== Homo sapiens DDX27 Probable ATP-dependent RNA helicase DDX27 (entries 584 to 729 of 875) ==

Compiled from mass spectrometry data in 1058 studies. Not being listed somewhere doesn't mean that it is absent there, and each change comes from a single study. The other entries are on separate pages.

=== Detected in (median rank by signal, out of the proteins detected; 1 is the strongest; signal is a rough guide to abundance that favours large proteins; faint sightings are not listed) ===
nasal mucosa; rank 2600 of 4000 (1 study)
vertebra; rank 3200 of 5700 (1 study)
jejunal mucosa; rank 3400 of 6400 (1 study)
intestinal epithelial cell monolayers; rank 3100 of 5500 (1 study)
synovial fibroblasts; rank 3300 of 6000 (1 study)
colon goblet cells; rank 3500 of 6800 (1 study)
BT40 cells; rank 2900 of 4600 (1 study)
bronchial epithelial cells (Homo sapiens with Severe acute respiratory syndrome coronavirus 2); rank 3200 of 5400 (1 study)
double-positive cells; rank 3300 of 5800 (1 study)
kidney; rank 3100 of 5200 (2 studies, 2100 to 4100)
prostate cancer organoids; rank 3700 of 7100 (1 study)
vertebra bone marrow; rank 3300 of 5400 (1 study)
bronchial epithelial cells; rank 3300 of 5500 (1 study)
jejunal enterocytes; rank 3500 of 6200 (1 study)
brain; rank 3300 of 5500 (2 studies, 2200 to 4400)
neurons; rank 3400 of 5800 (1 study)
induced hepatocytes; rank 3500 of 5900 (1 study)
myotubes; rank 3100 of 4800 (1 study)
microglia; rank 3900 of 7200 (1 study)
prefrontal cortex; rank 4300 of 8500 (1 study)
bronchoalveolar lavage fluid; rank 3200 of 4600 (1 study)
bronchial epithelial cells (Homo sapiens with Severe acute respiratory syndrome-related coronavirus); rank 3500 of 5400 (1 study)
kidney cortex; rank 3700 of 6200 (1 study)
dentate gyrus; rank 3400 of 4900 (1 study)
differentiated neural progenitor cells; rank 3700 of 5900 (1 study)
telencephalic organoids; rank 3900 of 5900 (1 study)
pelvis bone marrow; rank 3800 of 5500 (1 study)
cardiac organoids; rank 4200 of 6600 (1 study)
articular chondrocytes; rank 4500 of 7200 (1 study)
liver spheroids; rank 4100 of 5900 (1 study)

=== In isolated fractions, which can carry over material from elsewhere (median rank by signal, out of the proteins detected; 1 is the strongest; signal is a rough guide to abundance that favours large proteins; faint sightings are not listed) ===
H1299 cells, nuclear inclusions; rank 110 of 3300 (1 study)
RPE1 cells, chromatin; rank 130 of 4600 (1 study)
HCT116 cells, nucleoli; rank 61 of 970 (1 study)
U2OS cells, chromatin; rank 180 of 3600 (2 studies, 130 to 240)
Huh7 cells, nucleus; rank 220 of 4200 (1 study)
HEK293 cells, chromatin; rank 230 of 4500 (1 study)
fibroblasts, nucleus (Homo sapiens with Murine respirovirus); rank 320 of 6600 (1 study)
fibroblasts, nucleus; rank 330 of 6600 (1 study)
metastatic melanoma tissue, extracellular vesicles; rank 430 of 6000 (1 study)
HEK293T cells, microsomes; rank 460 of 6400 (1 study)
U2OS cells, nucleus; rank 350 of 3100 (1 study)
HEK293 cells, Sarkosyl-soluble fraction; rank 370 of 3300 (1 study)
foreskin fibroblasts, nucleus; rank 430 of 4500 (1 study)
HCT116 cells, nucleus; rank 410 of 3700 (2 studies, 220 to 600)
KBM-7 cells, chromatin; rank 420 of 3200 (1 study)
MDA-MB-231 cells, nucleus; rank 540 of 4600 (1 study)
NCI-H358 tumoroids, extracellular matrix extract; rank 400 of 2500 (1 study)
SU-DHL-5 cells, chromatin; rank 510 of 3400 (1 study)
T47D cells, mitochondria; rank 400 of 2100 (1 study)
HCT116 cells, membranes; rank 450 of 2400 (1 study)
foreskin fibroblasts, cytoplasm; rank 710 of 5900 (1 study)
HEK293F cells, nucleus; rank 700 of 5100 (1 study)
HEK293 cells, nucleoplasm; rank 570 of 3400 (1 study)
RPE1 cells, DNA-protein cross-links; rank 470 of 2200 (1 study)
HEK293 cells, polysome fractions 11-20; rank 500 of 2300 (1 study)
PNT2 cells, membranes; rank 580 of 3000 (1 study)
HEK293T cells, extracellular vesicles; rank 690 of 4200 (1 study)
keratinocytes, integrin adhesion complexes; rank 420 of 1500 (1 study)
iPSC-derived cardiac fibroblast matrix, decellularized extracellular matrix; rank 840 of 5700 (1 study)
BEAS-2B cells, nucleus; rank 680 of 3600 (1 study)
SK-BR-3 cells, membranes; rank 620 of 2500 (1 study)
U2OS cells, microtubule-enriched residue; rank 680 of 2800 (1 study)
engineered vascular tissue, ECM-enriched extract (guanidine); rank 1100 of 7800 (1 study)
NCI-H358 cells in decellularized lung scaffold, extracellular matrix extract (Homo sapiens with Rattus norvegicus); rank 710 of 3000 (1 study)
naive pluripotent stem cells, chromatin; rank 990 of 5600 (1 study)
IMR-90 cells, insoluble fraction; rank 1200 of 7300 (1 study)
lung cancer cell lines, culture medium; rank 960 of 4100 (1 study)
rhabdomyosarcoma cells, membranes; rank 1000 of 4500 (1 study)
colorectal cancer cell lines, culture medium; rank 980 of 4100 (1 study)
kidney organoids, extracellular matrix; rank 940 of 3500 (1 study)
pancreatic cancer cell lines, culture medium; rank 1200 of 4100 (1 study)
fibroblasts, organelles; rank 1800 of 6700 (1 study)

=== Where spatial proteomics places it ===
nucleus; U2OS cells, NCI-H1568 cells, NCI-H1975 cells, NCI-H2009 cells, NCI-H727 cells, Flp-In 293 cells, iNeurons, CFBE41o- cells
nucleus, including nucleolus; HCC827 cells, MCF7 cells, NCI-H322 cells, U251 cells

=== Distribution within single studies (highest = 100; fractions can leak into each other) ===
SK-BR-3 cells 100, MCF7 cells 76, HCC1937 cells 76, HCC1954 cells 69, down to HCC1187 cells 57
induced pluripotent stem cells 100, embryoid bodies 76, foreskin fibroblasts 50
HT-29 cells 100, induced pluripotent stem cells 80, RKO cells 57
PLB-985 cells 100, SIG-M5 cells 93, ME-1 cells 90, SD-1 cells 89, down to SET-2 cells 43
KYSE-270 cells 100, SU.86.86 cells 86, COR-L24 cells 38, TT cells 21
2102Ep cells 100, embryonic stem cells 22, foreskin fibroblasts 7
induced pluripotent stem cells 100, iPSC-derived endothelial cells 29, HUVEC 20
CAL-33 cells 100, SK-N-AS cells 81, HEK293T cells 70, Jurkat cells 47
U2OS cells 100, HEK293T cells 79, HCT116 cells 70, RPE1 cells 46
HuH-1 cells 100, HLF cells 95, HLE cells 94, HepG2 cells 88, down to SNU-387 cells 39
Panc 10.05 cells 100, SW1990 cells 84, AsPC-1 cells 80, MIA PaCa-2 cells 67, down to PANC-1 cells 35
HuH-1 cells 100, HLF cells 94, HLE cells 94, HepG2 cells 88, down to SNU-387 cells 39
OVSAHO cells 100, NIH:OVCAR-3 cells 80, ES-2 cells 73, JHOC-5 cells 66, down to CaOV3 cells 41
fractions of neural stem cells: nucleus 100, whole 25, cytosol 19
fractions of HEK293T cells: microsomes 100, REEP5-positive ER membrane vesicles 59, whole 41
fractions of MDA-MB-231 cells: small extracellular vesicles 100, blebbisomes 61, large extracellular vesicles 36, motile vesicles 27

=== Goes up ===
ITM2B knockdown vs control [migrasomes purified from human 786-O renal carcinoma cells]: 1.6-fold (n=3)
EBV infection (2 days) vs uninfected [primary B cells isolated from human peripheral blood and cultured]: 1.3-fold (n=3)
EBV infection (4 days) vs uninfected [primary B cells isolated from human peripheral blood and cultured]: 1.4-fold (n=3)
EBV infection (7 days) vs uninfected [primary B cells isolated from human peripheral blood and cultured]: 1.3-fold (n=3)
triple-negative breast tumor vs matched adjacent non-tumor tissue [surgically resected breast tissue from patients with triple-negative breast cancer]: 1.7-fold (n=9)
colon tumour vs non-tumour mucosa [extracellular vesicles isolated from the interstitium of human colon tissue]: 3.6-fold (n=10)
primary colorectal cancer tumour vs normal colon tissue [formalin-fixed paraffin-embedded tissue from colorectal cancer patients]: 2.2-fold (n=16)
primary colorectal carcinoma vs normal adjacent mucosa [colon tissue of patients with metastatic colorectal cancer]: 3.2-fold (n=4)
colorectal cancer tumor vs adjacent normal tissue [colon tissue from colorectal cancer patients]: 4.1-fold (n=45)
interferon gamma (600 ng/ml, 48 h) vs DMSO vehicle control [colorectal cancer patient-derived organoid cells expanded in culture]: 1.4-fold (n=3)
covalent PIN1 inhibitor CL71 vs DMSO [cultured human cells]: 1.3-fold (n=2)
cysteine vs untreated [human cultured cells]: 1.7-fold (n=3)
invasive carcinoma vs FOXJ1-negative epithelium [laser-microdissected epithelial cells from human fallopian tube lesions and high-grade serous carcinoma]: 1.9-fold (n=6)
5 µM FRB44 vs untreated [patient-derived GNS166 glioma stem cells cultured as adherent neural stem cell cultures]: 1.6-fold (n=4)
5 µM FRB56 vs untreated [patient-derived GNS166 glioma stem cells cultured as adherent neural stem cell cultures]: 1.7-fold (n=4)
naive (passage 12 of conversion) vs primed hESCs [acid-extracted nuclear proteins from human H9 embryonic stem cells]: 9.3-fold (n=4)
passage 9 of conversion vs primed hESCs [acid-extracted nuclear proteins from human H9 embryonic stem cells]: 7.1-fold (n=4)
MLN4924 vs DMSO in complete medium [human HEK293T cells]: 1.7-fold (n=4)
narciclasine (24 h) vs DMSO [human HMC3 microglial cells]: 1.5-fold (n=3)
50 µM mitragynine (24 h) vs DMSO vehicle [human HT-29 colorectal adenocarcinoma cells]: 1.9-fold (n=5)
MERS-CoV infection (24 h) vs mock [human Huh7 hepatoma cells]: 1.4-fold (n=3)
poliovirus (4 h) vs mock [polysomes isolated from human Huh7 cells]: 2-fold (n=3)
Zika virus infection vs mock, in empty-vector control cells [human Huh7.5 hepatoma cells transduced with lentivirus]: 1.9-fold (n=4)
activation for 6 h vs unstimulated [human Jurkat T cells]: 1.6-fold (n=3)
hepatocellular carcinoma tumor vs adjacent non-tumor tissue [liver tissue from patients with hepatocellular carcinoma]: 2.8-fold (n=124)
liver metastasis vs normal adjacent colon mucosa [liver tissue of patients with metastatic colorectal cancer vs colon tissue of patients with metastatic colorectal cancer]: 3.3-fold (n=4)
CPYPP (10 µM, 24 h) vs untreated [human MDA-MB-435 cells]: 1.8-fold (n=2)
ALKAL2 with lorlatinib vs ALKAL2 alone, 24 h [human NB1 neuroblastoma cells]: 1.3-fold (n=2)
PRLX-93936 (500 nM, 10 h) vs DMSO [human PANC-1 pancreatic cancer cells]: 1.5-fold (n=3)
signet ring carcinoma cells vs non-cancerous epithelial cells [laser-microdissected cells from formalin-fixed prostate tissue of a patient with signet ring cell carcinoma]: 2-fold (n=3)
12 h after enzymatic dissociation vs undissociated monolayer [human induced pluripotent stem cell-derived retinal pigment epithelium monolayers]: 1.4-fold (n=3)
48 h after enzymatic dissociation vs undissociated monolayer [human induced pluripotent stem cell-derived retinal pigment epithelium monolayers]: 1.7-fold (n=3)
10 µM TBBPA vs DMSO (8 days) [in vitro differentiated human SGBS adipocytes]: 1.7-fold (n=4)
TNF plus Smac mimetic plus IDN-6556 (7 h) vs untreated [culture supernatant of human U937 cells]: quantified only in necroptosis 7h (n=4)
TBXT-inhibiting DARPin D4 vs control DARPin E3_5, both with non-targeting sgRNA [human UM-Chor1 chordoma cells expressing Cas9]: 1.8-fold (n=3)
TBXT-inhibiting DARPin D4 vs control DARPin E3_5, both with IGFBP3 knockout [human UM-Chor1 chordoma cells expressing Cas9]: 1.6-fold (n=3)

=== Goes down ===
22Rv1 prostate cancer cells vs benign RWPE-1 cells, both in MEM [human 22Rv1 prostate cancer cells vs human RWPE-1 benign prostate epithelial cells]: 4.2-fold (n=3)
osteogenic induction for 14 days vs growth medium (day 0), mock control cells [human ASC/TERT1 adipose-derived mesenchymal stem cells carrying an empty vector]: 1.8-fold (n=3)
osteogenic induction for 14 days vs growth medium (day 0), control shRNA cells [human ASC/TERT1 adipose-derived mesenchymal stem cells carrying a control shRNA vector]: 1.6-fold (n=3)
SARS-CoV-2 infection (24 h) vs mock [human Calu-3 cells]: 1.4-fold (n=3)
hESC-macrophage engraftment vs no macrophages, day 3 [engineered cardiac microtissues from human embryonic stem cell-derived cardiomyocytes and fibroblasts]: 1.6-fold (n=7)
day 25 vs day 0 of differentiation [human cerebral organoids derived from stem cells]: 1.4-fold (n=4)
day 43 vs day 0 of differentiation [human cerebral organoids derived from stem cells]: 2.1-fold (n=4)
day 70 vs day 0 of differentiation [human cerebral organoids derived from stem cells]: 2.4-fold (n=4)
day 120 vs day 0 of differentiation [human cerebral organoids derived from stem cells]: 2.4-fold (n=4)
cortical organoids (IDMA medium) vs undifferentiated iPSCs [10-week cortical organoids differentiated from human induced pluripotent stem cells vs human induced pluripotent stem cells (UCLiOO017-A-1 line)]: 18-fold (n=3)
cortical organoids (BrainPhys medium) vs undifferentiated iPSCs [10-week cortical organoids differentiated from human induced pluripotent stem cells vs human induced pluripotent stem cells (UCLiOO017-A-1 line)]: 19-fold (n=3)
14 days of differentiation (PBS) vs undifferentiated [human neural stem cells differentiated in culture for 14 days vs human neural stem cells in culture]: 1.8-fold (n=3)
embryoid body differentiation vs undifferentiated stem cells [embryoid bodies differentiated from human H9 embryonic stem cells vs human H9 embryonic stem cells]: 1.4-fold (n=3)
HSV-1 infection 36 h vs 0 h [human gingival fibroblasts cultured in vitro]: 2-fold (n=3)
HSV-1 infection 48 h vs 0 h [human gingival fibroblasts cultured in vitro]: 1.9-fold (n=3)
HSV-1 infection 72 h vs 0 h [human gingival fibroblasts cultured in vitro]: 1.5-fold (n=3)
gefitinib-resistant HCC827/GR vs parental HCC827 [human HCC827 lung adenocarcinoma cells]: 1.9-fold (n=3)
chronic heat stress 39 °C for 4 days vs 37 °C, Hsp90α knockout [human HEK293T cells]: 1.9-fold (n=3)
chronic heat stress 39 °C for 4 days vs 37 °C, Hsp90β knockout [human HEK293T cells]: 1.8-fold (n=3)
cysteine-free medium vs complete medium (24 h) [human HEK293T cells]: 1.8-fold (n=4)